SMARCA1 (SWI/SNF related, matrix associated, actin dependent regulator of chromatin, subfamily a, member 1) in Gallus gallus [A0A8V0YU45]

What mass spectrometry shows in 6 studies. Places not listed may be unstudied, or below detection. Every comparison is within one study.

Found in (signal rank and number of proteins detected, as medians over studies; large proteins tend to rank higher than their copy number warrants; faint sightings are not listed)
chondrogenic micromass culture | rank 720 of 5900 (1 study)
brain | rank 2700 of 6300 (1 study)
DT40 cells | rank 2500 of 5100 (2 studies, 2300 to 2700)
liver | rank 3400 of 5300 (1 study)

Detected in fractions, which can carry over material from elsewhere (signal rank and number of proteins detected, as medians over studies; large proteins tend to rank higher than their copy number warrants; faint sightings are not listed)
DT40 cells, chromatin | rank 710 of 4200 (1 study)

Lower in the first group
chondrogenic micromass cultures from chicken embryonic limb bud chondroprogenitor cells; day 15 vs day 1 of chondrogenic culture: 3-fold (n=3)
chondrogenic micromass cultures from chicken embryonic limb bud chondroprogenitor cells; day 6 vs day 1 of chondrogenic culture: 1.8-fold (n=3)

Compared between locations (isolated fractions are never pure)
Gallus gallus embryo cells; migrasomes (collagen) vs cell body: 3.2-fold higher (n=3)